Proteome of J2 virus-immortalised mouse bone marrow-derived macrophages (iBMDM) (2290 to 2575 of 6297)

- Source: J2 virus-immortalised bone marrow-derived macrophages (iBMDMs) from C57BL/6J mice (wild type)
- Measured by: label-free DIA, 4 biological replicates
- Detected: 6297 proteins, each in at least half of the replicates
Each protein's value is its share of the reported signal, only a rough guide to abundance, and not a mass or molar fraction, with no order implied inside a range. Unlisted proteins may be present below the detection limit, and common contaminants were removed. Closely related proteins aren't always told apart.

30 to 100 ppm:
ATP-binding cassette sub-family D member 1 (Abcd1) [P48410]; ATP-binding cassette sub-family F member 3 (Abcf3) [Q8K268]; Active breakpoint cluster region-related protein (Abr) [Q5SSL4]; Activator of basal transcription 1 (Abt1) [Q9QYL7]; Peroxisomal acyl-coenzyme A oxidase 3 (Acox3) [Q9EPL9]; Adipose-secreted signaling protein (Adissp) [Q9D1K7]; 1-acyl-sn-glycerol-3-phosphate acyltransferase epsilon (Agpat5) [Q9D1E8]; Mitochondrial 10-formyltetrahydrofolate dehydrogenase (Aldh1l2) [Q8K009]; Delta-1-pyrroline-5-carboxylate dehydrogenase, mitochondrial (Aldh4a1) [Q8CHT0]; RNA demethylase ALKBH5 (Alkbh5) [Q3TSG4]; Rabankyrin-5 (Ankfy1) [Q810B6]; AP-2 complex subunit alpha-2 (Ap2a2) [P17427]; AP-3 complex subunit mu-1 (Ap3m1) [Q9JKC8]; AP-3 complex subunit mu-2 (Ap3m2/Ap3m1) [Q8R2R9]; Apolipoprotein B receptor (Apobr) [Q8VBT6]; Arf-GAP with Rho-GAP domain, ANK repeat and PH domain-containing protein 1 (Arap1) [Q4LDD4]; ADP-ribosylation factor 5 (Arf5) [P84084]; Rho GTPase-activating protein 30 (Arhgap30) [Q640N3]; AT-rich interactive domain-containing protein 1A (Arid1a) [A2BH40]; ADP-ribosylation factor-like protein 3 (Arl3) [Q9WUL7]; Set1/Ash2 histone methyltransferase complex subunit ASH2 (Ash2l) [Q91X20]; Atlastin-2 (Atl2) [Q6PA06]; ATP synthase F(0) complex subunit k, mitochondrial (Atp5mk) [Q78IK2]; Ataxin-2 (Atxn2) [O70305].
Methylglutaconyl-CoA hydratase, mitochondrial (Auh) [Q9JLZ3]; Beta-1,4-galactosyltransferase 1 (B4galt1) [P15535]; Bromodomain adjacent to zinc finger domain protein 1A (Baz1a) [O88379]; BRCA2 and CDKN1A-interacting protein (Bccip) [Q9CWI3]; Dual E2 ubiquitin-conjugating enzyme/E3 ubiquitin-protein ligase BIRC6 (Birc6) [O88738]; 18S rRNA (guanine-N(7))-methyltransferase (Bud23) [Q9CY21]; Calpain-1 catalytic subunit (Capn1) [O35350]; Calpastatin (Cast) [P51125]; E3 ubiquitin-protein ligase CBL (Cbl) [P22682]; 3-oxoacyl-[acyl-carrier-protein] reductase (Cbr4) [Q91VT4]; Coiled-coil and C2 domain-containing protein 1B (Cc2d1b) [Q8BRN9]; Coiled-coil domain-containing protein 124 (Ccdc124) [Q9D8X2]; Coiled-coil domain-containing protein 88B (Ccdc88b) [Q4QRL3]; T-complex protein 1 subunit zeta-2 (Cct6b) [Q61390]; Pre-mRNA-processing factor 17 (Cdc40) [Q9DC48]; Cyclin-dependent kinase 5 (Cdk5) [P49615]; CCAAT/enhancer-binding protein zeta (Cebpz) [P53569]; Ceramide transfer protein (Cert1) [Q9EQG9]; Chromatin assembly factor 1 subunit B (Chaf1b) [Q9D0N7]; Anamorsin (Ciapin1) [Q8WTY4]; CDGSH iron-sulfur domain-containing protein 1 (Cisd1) [Q91WS0]; Mitochondrial disaggregase (Clpb) [Q60649]; Putative lipid scramblase CLPTM1 (Clptm1) [Q8VBZ3]; Citramalyl-CoA lyase, mitochondrial (Clybl) [Q8R4N0].
Cytochrome c oxidase assembly factor 7 (Coa7) [Q921H9]; Conserved oligomeric Golgi complex subunit 5 (Cog5) [Q8C0L8]; COP9 signalosome complex subunit 5 (Cops5) [O35864]; Cleavage and polyadenylation specificity factor subunit 2 (Cpsf2) [O35218]; Carnitine O-palmitoyltransferase 2, mitochondrial (Cpt2) [P52825]; Cytokine receptor-like factor 3 (Crlf3) [Q9Z2L7]; C-terminal-binding protein 1 (Ctbp1) [O88712]; Transcriptional repressor CTCF (Ctcf) [Q61164]; RNA polymerase II subunit A C-terminal domain phosphatase (Ctdp1) [Q7TSG2]; Procathepsin L (Ctsl) [P06797]; Cullin-3 (Cul3) [Q9JLV5]; Spliceosome-associated protein CWC27 homolog (Cwc27) [Q3TKY6]; Cytoplasmic FMR1-interacting protein 1 (Cyfip1) [Q7TMB8]; Leydig cell tumor 10 kDa protein homolog (D8Ertd738e) [Q8R1F0]; Aspartate--tRNA ligase, mitochondrial (Dars2) [Q8BIP0]; DCN1-like protein 1 (Dcun1d1) [Q9QZ73]; Probable ATP-dependent RNA helicase DDX10 (Ddx10) [Q80Y44]; ATP-dependent RNA helicase DDX51 (Ddx51) [Q6P9R1]; Dehydrogenase/reductase SDR family member 7 (Dhrs7) [Q9CXR1]; Protein diaphanous homolog 1 (Diaph1) [O08808]; Dimethyladenosine transferase (Dimt1) [Q9D0D4]; Disco-interacting protein 2 homolog B (Dip2b) [Q3UH60]; DNA methyltransferase 1-associated protein 1 (Dmap1) [Q9JI44]; DnaJ homolog subfamily C member 3 (Dnajc3) [Q91YW3].
D-aminoacyl-tRNA deacylase 1 (Dtd1) [Q9DD18]; tRNA-dihydrouridine(47) synthase [NAD(P)(+)]-like (Dus3l) [Q91XI1]; Dynein light chain 1, cytoplasmic (Dynll1) [P63168]; Dynein light chain 2, cytoplasmic (Dynll2) [Q9D0M5]; Delta(3,5)-Delta(2,4)-dienoyl-CoA isomerase, mitochondrial (Ech1) [O35459]; Evolutionarily conserved signaling intermediate in Toll pathway, mitochondrial (Ecsit) [Q9QZH6]; Early endosome antigen 1 (Eea1) [Q8BL66]; EH domain-binding protein 1-like protein 1 (Ehbp1l1) [Q99MS7]; Protein 4.1 (Epb41) [P48193]; Persulfide dioxygenase ETHE1, mitochondrial (Ethe1) [Q9DCM0]; Acyl-CoA (8-3)-desaturase (Fads1) [Q920L1]; Protein FAM98A (Fam98a) [Q3TJZ6]; rRNA-processing protein FCF1 homolog (Fcf1) [Q9CTH6]; Adrenodoxin, mitochondrial (Fdx1) [P46656]; Protein FMC1 homolog (Fmc1) [Q9CR13]; Ferric-chelate reductase 1 (FRRS1) [Q8K385]; RNA-binding protein FXR2 (Fxr2) [Q9WVR4]; UAP56-interacting factor (Fyttd1) [Q91Z49]; Cyclin-G-associated kinase (Gak) [Q99KY4]; FAD-linked sulfhydryl oxidase ALR (Gfer) [P56213]; Ribosome-releasing factor 2, mitochondrial (Gfm2) [Q8R2Q4]; ARF GTPase-activating protein GIT1 (Git1) [Q68FF6]; ARF GTPase-activating protein GIT2 (Git2) [Q9JLQ2]; Beta-galactosidase (Glb1) [P23780].
Guanine nucleotide-binding protein subunit alpha-13 (Gna13) [P27601]; Guanine nucleotide-binding protein-like 1 (Gnl1) [P36916]; Glucosamine 6-phosphate N-acetyltransferase (Gnpnat1) [Q9JK38]; Golgi phosphoprotein 3-like (Golph3l) [Q8R088]; G protein-coupled receptor kinase 3 (Grk3/Grk2) [Q3UYH7]; G-rich sequence factor 1 (Grsf1) [Q8C5Q4]; Very-long-chain (3R)-3-hydroxyacyl-CoA dehydratase 3 (Hacd3) [Q8K2C9]; Histone deacetylase 1 (Hdac1) [O09106]; Haloacid dehalogenase-like hydrolase domain-containing protein 2 (Hdhd2) [Q3UGR5]; Hepatocyte growth factor-regulated tyrosine kinase substrate (Hgs) [Q99LI8]; Hippocalcin-like protein 1 (Hpcal1) [P62748]; (3R)-3-hydroxyacyl-CoA dehydrogenase (Hsd17b8) [P50171]; IgE-binding protein (Iap) [P03975]; Interferon-activable protein 204 (Ifi204) [P0DOV2]; Interferon-induced transmembrane protein 3 (Ifitm3) [Q9CQW9]; Immunoglobulin superfamily member 8 (Igsf8) [Q8R366]; Voltage-gated potassium channel subunit beta-2 (Kcnab2) [P62482]; BTB/POZ domain-containing protein KCTD12 (Kctd12) [Q6WVG3]; Lysine-specific histone demethylase 1A (Kdm1a) [Q6ZQ88]; Kinesin-like protein KIFC1 (Kifc1) [Q9QWT9]; Kinesin light chain 1 (Klc1) [O88447]; Importin subunit alpha-7 (Kpna6) [O35345]; Lymphocyte cytosolic protein 2 (Lcp2) [Q60787]; RNA polymerase-associated protein LEO1 (Leo1) [Q5XJE5].
Protein LLP homolog (Llph) [Q9D945]; Prolow-density lipoprotein receptor-related protein 1 (Lrp1) [Q91ZX7]; Protein LSM14 homolog A (Lsm14a) [Q8K2F8]; Luc7-like protein 3 (Luc7l3) [Q5SUF2]; T-lymphocyte surface antigen Ly-9 (Ly9) [Q01965]; Protein LZIC (Lzic) [Q8K3C3]; Microtubule-actin cross-linking factor 1, isoforms 1/2/3/4 (Macf1) [Q9QXZ0]; Mitotic spindle assembly checkpoint protein MAD1 (Mad1l1) [Q9WTX8]; Protein MAK16 homolog (Mak16) [Q8BGS0]; Mannosyl-oligosaccharide 1,2-alpha-mannosidase IB (Man1a2) [P39098]; MAP7 domain-containing protein 1 (Map7d1) [A2AJI0]; Mitogen-activated protein kinase 3 (Mapk3) [Q63844]; MAP kinase-activated protein kinase 3 (Mapkapk3) [Q3UMW7]; Serine/threonine-protein kinase MARK2 (Mark2) [Q05512]; Methylcrotonoyl-CoA carboxylase beta chain, mitochondrial (Mccc2) [Q3ULD5]; 7SK snRNA methylphosphate capping enzyme (Mepce) [Q8K3A9]; tRNA (guanine-N(7)-)-methyltransferase (Mettl1) [Q9Z120]; Myeloid cell nuclear differentiation antigen-like protein (Mndal) [D0QMC3]; Mitochondrial pyruvate carrier 2 (Mpc2) [Q9D023]; Macrophage mannose receptor 1 (Mrc1) [Q61830]; rRNA methyltransferase 3, mitochondrial (Mrm3) [Q5ND52]; Large ribosomal subunit protein bL20m (Mrpl20) [Q9CQL4]; Large ribosomal subunit protein uL3m (Mrpl3) [Q99N95]; Large ribosomal subunit protein bL35m (Mrpl35) [Q9CQL6].
Large ribosomal subunit protein mL55 (Mrpl55) [Q9CZ83]; Metaxin-2 (Mtx2) [O88441]; c-Myc-binding protein (Mycbp) [Q9EQS3]; Myosin light chain kinase, smooth muscle (Mylk) [Q6PDN3]; Unconventional myosin-Ic (Myo1c) [Q9WTI7]; Unconventional myosin-VIIa (Myo7a) [P97479]; SOSS complex subunit B1 (Nabp2) [Q8R2Y9]; NEDD8-activating enzyme E1 regulatory subunit (Nae1) [Q8VBW6]; ATP-dependent (S)-NAD(P)H-hydrate dehydratase (Naxd) [Q9CZ42]; NADH dehydrogenase [ubiquinone] 1 beta subcomplex subunit 5, mitochondrial (Ndufb5) [Q9CQH3]; U3 small nucleolar RNA-associated protein NOL7 (Nol7) [Q9D7Z3]; Ribosome biogenesis protein NOP53 (Nop53) [Q8BK35]; Nuclear protein localization protein 4 homolog (Nploc4) [P60670]; Nuclear receptor 2C2-associated protein (Nr2c2ap) [Q3TV70]; GTPase NRas (Nras) [P08556]; N-terminal Xaa-Pro-Lys N-methyltransferase 1 (Ntmt1) [Q8R2U4]; Nuclear pore complex protein Nup160 (Nup160) [Q9Z0W3]; Nucleoporin NUP188 (Nup188) [Q6ZQH8]; Nucleoporin p58/p45 (Nup58) [Q8R332]; Nuclear valosin-containing protein-like (Nvl) [Q9DBY8]; RNA polymerase II-associated factor 1 homolog (Paf1) [Q8K2T8]; Protein polybromo-1 (Pbrm1) [Q8BSQ9]; Pterin-4-alpha-carbinolamine dehydratase 2 (Pcbd2) [Q9CZL5]; Propionyl-CoA carboxylase beta chain, mitochondrial (Pccb) [Q99MN9].
Prenylcysteine oxidase 1 (Pcyox1) [Q9CQF9]; Peroxisomal trans-2-enoyl-CoA reductase (Pecr) [Q99MZ7]; Phosphorylated adapter RNA export protein (Phax) [Q9JJT9]; Phosphatidylinositol-binding clathrin assembly protein (Picalm) [Q7M6Y3]; GPI-anchor transamidase (Pigk) [Q9CXY9]; GPI-anchor transamidase component PIGS (Pigs) [Q6PD26]; Phosphatidylinositol 5-phosphate 4-kinase type-2 gamma (Pip4k2c) [Q91XU3]; Pleckstrin homology domain-containing family A member 2 (Plekha2) [Q9ERS5]; Plastin-1 (Pls1/Pls3) [Q3V0K9]; Plastin-3 (Pls3) [Q99K51]; GDP-fucose protein O-fucosyltransferase 1 (Pofut1) [Q91ZW2]; Protein O-glucosyltransferase 1 (Poglut1) [Q8BYB9]; DNA polymerase delta subunit 2 (Pold2) [O35654]; DNA polymerase delta subunit 3 (Pold3) [Q9EQ28]; DNA-directed RNA polymerase I subunit RPA1 (Polr1a) [O35134]; DNA-directed RNA polymerases I, II, and III subunit RPABC5 (Polr2l) [P62876]; Ribonuclease P protein subunit p29 (Pop4) [Q9CR08]; Inorganic pyrophosphatase 2, mitochondrial (Ppa2) [Q91VM9]; Protein phosphatase 1F (Ppm1f) [Q8CGA0]; Protein phosphatase methylesterase 1 (Ppme1) [Q8BVQ5]; E3 ubiquitin-protein ligase PPP1R11 (Ppp1r11) [Q8K1L5]; Protein phosphatase 1 regulatory subunit 12A (Ppp1r12a) [Q9DBR7]; Serine/threonine-protein phosphatase 6 catalytic subunit (Ppp6c) [Q9CQR6]; DNA primase large subunit (Prim2) [P33610].
cAMP-dependent protein kinase catalytic subunit beta (Prkacb) [P68181]; Interferon-inducible double-stranded RNA-dependent protein kinase activator A (Prkra) [Q9WTX2]; Phosphatidylglycerophosphatase and protein-tyrosine phosphatase 1 (Ptpmt1) [Q66GT5]; Tyrosine-protein phosphatase non-receptor type 12 (Ptpn12) [P35831]; Splicing factor C9orf78 homolog (Q3TQI7); UPF0598 protein C8orf82 homolog (Q8VE95); Queuine tRNA-ribosyltransferase catalytic subunit 1 (Qtrt1) [Q9JMA2]; Rab3 GTPase-activating protein catalytic subunit (Rab3gap1) [Q80UJ7]; Guanine nucleotide exchange factor MSS4 (Rabif) [Q91X96]; DNA repair protein RAD50 (Rad50) [P70388]; RNA-binding protein 15 (Rbm15) [Q0VBL3]; Probable RNA-binding protein 19 (Rbm19) [Q8R3C6]; RNA-binding protein 26 (Rbm26) [Q6NZN0]; RNA-binding protein 27 (Rbm27) [Q5SFM8]; RNA-binding motif protein, X chromosome (Rbmx) [Q9WV02]; Retinol dehydrogenase 13 (Rdh13) [Q8CEE7]; RNA exonuclease 4 (Rexo4) [Q6PAQ4]; Chaperone Ric-8A (Ric8a) [Q3TIR3]; Ribosomal oxygenase 1 (Riox1) [Q9JJF3]; Receptor-interacting serine/threonine-protein kinase 1 (Ripk1) [Q60855]; Ribonuclease P protein subunit p25-like protein (Rpp25l) [Q99JH1]; Ribosomal protein S6 kinase alpha-1 (Rps6ka1) [P18653]; Ribosomal protein S6 kinase alpha-3 (Rps6ka3) [P18654]; Pseudouridylate synthase RPUSD4, mitochondrial (Rpusd4) [Q9CWX4].
RRP15-like protein (Rrp15) [Q9CYX7]; Ribosomal RNA-processing protein 7 homolog A (Rrp7a) [Q9D1C9]; RNA 3'-terminal phosphate cyclase (RtcA) [Q9D7H3]; RNA polymerase-associated protein RTF1 homolog (Rtf1) [A2AQ19]; Replication termination factor 2 (Rtf2) [Q99K95]; SAP30-binding protein (Sap30bp) [Q02614]; Serine--tRNA ligase, mitochondrial (Sars2) [Q9JJL8]; Sodium channel modifier 1 (Scnm1) [Q8K136]; Protein SCO1 homolog, mitochondrial (Sco1) [Q5SUC9]; Protein transport protein Sec23A (Sec23a) [Q01405]; Selenide, water dikinase 1 (Sephs1) [Q8BH69]; SH3 domain-binding protein 1 (Sh3bp1) [P55194]; Endophilin-B2 (Sh3glb2) [Q8R3V5]; Sigma non-opioid intracellular receptor 1 (Sigmar1) [O55242]; NAD-dependent protein deacetylase sirtuin-2 (Sirt2) [Q8VDQ8]; High affinity copper uptake protein 1 (Slc31a1) [Q8K211]; Adenosine 3'-phospho 5'-phosphosulfate transporter 1 (Slc35b2) [Q91ZN5]; Synaptosomal-associated protein 29 (Snap29) [Q9ERB0]; Sorting nexin-9 (Snx9) [Q91VH2]; Signal transducing adapter molecule 2 (Stam2) [O88811]; Signal-transducing adaptor protein 1 (Stap1) [Q9JM90]; Signal transducer and transcription activator 6 (Stat6) [P52633]; Double-stranded RNA-binding protein Staufen homolog 1 (Stau1) [Q9Z108]; Stimulator of interferon genes protein (Sting1) [Q3TBT3].
Serine/threonine-protein kinase 24 (Stk24) [Q99KH8]; Syntaxin-12 (Stx12) [Q9ER00]; Syntaxin-binding protein 5 (Stxbp5) [Q8K400]; ATP-dependent RNA helicase SUPV3L1, mitochondrial (Supv3l1) [Q80YD1]; Symplekin (Sympk) [Q80X82]; Phosphatidate cytidylyltransferase, mitochondrial (Tamm41) [Q3TUH1]; FAST kinase domain-containing protein 4 (Tbrg4) [Q91YM4]; Testin (Tes) [P47226]; Tuftelin-interacting protein 11 (Tfip11) [Q9ERA6]; Mitochondrial import inner membrane translocase subunit Tim29 (Timm29) [Q8BGX2]; Mitochondrial import inner membrane translocase subunit Tim9 (Timm9) [Q9WV98]; TIP41-like protein (Tiprl) [Q8BH58]; Transmembrane protein 126A (Tmem126a) [Q9D8Y1]; Putative divalent cation/proton antiporter TMEM165 (Tmem165) [P52875]; Transmembrane protein 70, mitochondrial (Tmem70) [Q921N7]; Target of Myb1 membrane trafficking protein (Tom1) [O88746]; Cellular tumor antigen p53 (Tp53) [P02340]; EKC/KEOPS complex subunit Tp53rkb (Tp53rkb) [Q99PW4]; Tumor necrosis factor receptor type 1-associated DEATH domain protein (Tradd) [Q3U0V2]; E3 ubiquitin-protein ligase TRIP12 (Trip12) [G5E870]; Multifunctional methyltransferase subunit TRM112-like protein (Trmt112) [Q9DCG9]; Elongation factor Ts, mitochondrial (Tsfm) [Q9CZR8]; Alpha-taxilin (Txlna) [Q6PAM1]; NEDD8-activating enzyme E1 catalytic subunit (Uba3) [Q8C878].
Ubiquitin-conjugating enzyme E2 D3 (Ube2d3) [P61079]; (E3-independent) E2 ubiquitin-conjugating enzyme UBE2O (Ube2o) [Q6ZPJ3]; UDP-glucuronosyltransferase 1A7 (Ugt1a7) [Q6ZQM8]; E3 ubiquitin-protein ligase UHRF1 (Uhrf1) [Q8VDF2]; Protein unc-119 homolog A (Unc119) [Q9Z2R6]; Protein unc-93 homolog B1 (Unc93b1) [Q8VCW4]; Ubiquinol-cytochrome c reductase complex assembly factor 5 (Uqcc5) [Q8C1Q6]; Ubiquitin carboxyl-terminal hydrolase 15 (Usp15) [Q8R5H1]; U3 small nucleolar RNA-associated protein 15 homolog (Utp15) [Q8C7V3]; U3 small nucleolar RNA-associated protein 6 homolog (Utp6) [Q8VCY6]; Deubiquitinating protein VCPIP1 (Vcpip1) [Q8CDG3]; Vacuolar protein-sorting-associated protein 25 (Vps25) [Q9CQ80]; Vacuolar protein sorting-associated protein 26B (Vps26b) [Q8C0E2]; Vacuolar protein sorting-associated protein 33A (Vps33a) [Q9D2N9]; Vesicle transport through interaction with t-SNAREs homolog 1A (Vti1a) [O89116]; WASH complex subunit 1 (Washc1) [Q8VDD8]; WASH complex subunit 2 (Washc2) [Q6PGL7]; WASH complex subunit 5 (Washc5) [Q8C2E7]; Pre-mRNA-splicing regulator WTAP (Wtap) [Q9ER69]; YTH domain-containing family protein 2 (Ythdf2) [Q91YT7]; Zinc finger CCCH domain-containing protein 14 (Zc3h14) [Q8BJ05]; Zinc finger RNA-binding protein (Zfr) [O88532].